Title: AGL – 4-alpha-glucanotransferase in Gallus gallus

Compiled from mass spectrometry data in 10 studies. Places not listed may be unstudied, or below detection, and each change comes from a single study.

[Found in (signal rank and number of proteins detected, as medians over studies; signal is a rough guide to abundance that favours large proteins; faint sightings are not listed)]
- breast muscle [#62 of 840 (2 studies, 30 to 95)]
- liver [#560 of 3300 (2 studies, 370 to 750)]
- bursa of Fabricius (Gallus gallus with Reticuloendotheliosis virus) [#1500 of 5600 (1 study)]
- brain [#2500 of 6300 (1 study)]
- embryonic fibroblasts [#1500 of 2300 (1 study)]
- chondrogenic micromass culture [#3600 of 5900 (1 study)]
- DT40 cells [#3900 of 6100 (1 study)]

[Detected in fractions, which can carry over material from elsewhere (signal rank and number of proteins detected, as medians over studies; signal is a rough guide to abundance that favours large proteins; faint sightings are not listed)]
- pectoralis major muscle, sarcoplasmic reticulum [#53 of 1700 (1 study)]

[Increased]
- chondrogenic micromass cultures from chicken embryonic limb bud chondroprogenitor cells; day 15 vs day 1 of chondrogenic culture: 2.5x (n=3)
- chondrogenic micromass cultures from chicken embryonic limb bud chondroprogenitor cells; day 6 vs day 1 of chondrogenic culture: 2x (n=3)